**Streptomyces coelicolor nuoB1 (NADH-quinone oxidoreductase subunit B 1) [Q9XAQ5]**

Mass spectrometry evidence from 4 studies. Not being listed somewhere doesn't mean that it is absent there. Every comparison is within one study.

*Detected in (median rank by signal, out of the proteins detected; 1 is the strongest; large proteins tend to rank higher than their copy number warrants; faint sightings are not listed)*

* cultured cells; rank 800 of 1900 (4 studies, 9 to 1200)

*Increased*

* mycelium of Streptomyces coelicolor M1152 from batch fermentations; 65 h vs 33 h after inoculation (after vs before phosphate depletion): 2.3x (n=3)
* mycelium of Streptomyces coelicolor M1152 from batch fermentations vs mycelium of Streptomyces coelicolor M145 from batch fermentations; M1152 vs M145 at 33 h after inoculation: 2.3x (n=3)

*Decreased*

* Streptomyces coelicolor colonies grown on SFM agar; strain 2H1I vs wild type: 170x (n=3)
* Streptomyces coelicolor colonies grown on SFM agar; strain 8H1B vs wild type: 66x (n=3)
* Streptomyces coelicolor colonies grown on SFM agar; strain 9H1A vs wild type: 160x (n=3)
* Streptomyces coelicolor colonies grown on SFM agar; strain 9H1B vs wild type: 68x (n=3)